Title: Arabidopsis thaliana SBT1.8 – Subtilisin-like protease SBT1.8 [Q9ZUF6]

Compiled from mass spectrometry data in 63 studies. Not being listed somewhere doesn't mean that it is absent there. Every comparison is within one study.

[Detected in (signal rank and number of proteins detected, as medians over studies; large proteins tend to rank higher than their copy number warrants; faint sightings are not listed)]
* mature pollen: rank 160 of 3700 (1 study)
* leaf trichomes: rank 240 of 940 (1 study)
* seed: rank 680 of 4600 (2 studies, 220 to 1100)
* root: rank 920 of 5700 (6 studies, 580 to 1300)
* cell suspension culture: rank 870 of 4800 (1 study)
* shoot: rank 1600 of 5200 (4 studies, 770 to 2000)
* seedling: rank 1500 of 4000 (17 studies, middle half 1100 to 1900)
* rosette: rank 1400 of 3100 (4 studies, 550 to 2000)
* whole plant: rank 1800 of 4600 (5 studies, 1300 to 3000)
* leaf: rank 1400 of 2800 (8 studies, middle half 1100 to 1500)
* leaf epidermis: rank 1800 of 3700 (1 study)
* embryo: rank 1300 of 1900 (1 study)
* cultured cells: rank 1800 of 3500 (3 studies, 990 to 2800)
* leaf epidermis (Arabidopsis thaliana with Fusarium graminearum): rank 1900 of 3600 (1 study)
* seedling (Arabidopsis thaliana with Actinacidiphila bryophytorum): rank 1500 of 2400 (1 study)
* dry seed: rank 1700 of 2800 (1 study)
* seedling (Arabidopsis thaliana with Actinacidiphila cocklensis): rank 1600 of 2400 (1 study)

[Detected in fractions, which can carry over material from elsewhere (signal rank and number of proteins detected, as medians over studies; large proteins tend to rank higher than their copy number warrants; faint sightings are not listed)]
* leaf, cell wall: rank 32 of 2300 (1 study)
* rosette, apoplast: rank 26 of 820 (1 study)
* leaf, endogenous peptides: rank 24 of 210 (1 study)
* leaf apoplast, apoplastic fluid (Arabidopsis thaliana with Albugo candida): rank 77 of 2000 (1 study)
* leaf apoplast, apoplastic fluid: rank 92 of 1400 (2 studies, 20 to 160)
* cultured cells, clathrin-coated vesicles: rank 160 of 3400 (1 study)
* inflorescence, nuclei-enriched extract: rank 160 of 3200 (1 study)
* leaf apoplast, apoplastic fluid (Arabidopsis thaliana with Albugo laibachii): rank 290 of 2000 (1 study)
* seed, monosomes: rank 690 of 6300 (1 study)
* seed, polysomes: rank 670 of 5300 (1 study)
* cell suspension culture, soluble fraction: rank 1000 of 6000 (1 study)
* root, plasma membrane: rank 1000 of 4800 (1 study)

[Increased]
* Arabidopsis thaliana suspension cell cultures; phosphate vs phosphate-starved: 2.8x (n=4)
* Arabidopsis thaliana suspension cell cultures; phosphate vs phosphite: 3.2x (n=4)
* roots of Arabidopsis thaliana seedlings; G. diazotrophicus PAL5 volatiles (21 days) vs no volatiles: 2.1x (n=3)
* 3-day-old Arabidopsis thaliana seedlings; bpg2 mutant with heterozygous uS10c deletion vs wild type: 1.6x (n=3)

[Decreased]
* seeds of Arabidopsis thaliana accession Cvi-0; imbibed (48 h) vs after-ripened seeds, monosomal fraction: 2.7x (n=3)
* whole seedlings of Arabidopsis thaliana Col-0 grown 3 days in the dark; 48 h white light vs 0 h (etiolated): 1.8x (n=3)
* whole seedlings of Arabidopsis thaliana Col-0 grown 3 days in the dark; 72 h white light vs 0 h (etiolated): 1.9x (n=3)
* whole seedlings of Arabidopsis thaliana Col-0 grown 3 days in the dark; 96 h white light vs 0 h (etiolated): 2.3x (n=3)
* 15-day-old Arabidopsis thaliana Col-0 seedlings grown on MS agar with 1% sucrose; cycloheximide (24 h) vs no cycloheximide (24 h), wild type: 1.6x (n=5)
* Arabidopsis thaliana Col-0 plants; carbon starvation vs control with carbon: 5.5x (n=4)
* Arabidopsis thaliana Col-0 plants; nitrogen starvation vs control with nitrogen: 3x (n=4)
* Arabidopsis thaliana plants; carbon starvation vs control with carbon, in atg5 knockout: 30x (n=4)
* Arabidopsis thaliana plants; nitrogen starvation vs control with nitrogen, in atg5 knockout: 2.4x (n=4); this study has 4 more such comparisons

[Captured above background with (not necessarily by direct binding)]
* AtGRP7 RNA-bait pull-downs from nuclear protein extract of Arabidopsis thaliana seedlings vs empty-bead pull-downs from nuclear protein extract of Arabidopsis thaliana seedlings; AtGRP7 RNA bait pull-down vs empty beads: 3.8x (n=4)
* streptavidin bead pull-downs of nucleoplasmic extracts from aerial parts of 14-day-old Arabidopsis thaliana Col-0 plants; pri-miR159a stem-loop RNA pull-down vs empty beads: 2.3x (n=4)

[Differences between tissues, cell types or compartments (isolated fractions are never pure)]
* Arabidopsis thaliana; purified trichomes vs trichome-depleted leaf: quantified only in Purified trichomes (n=4)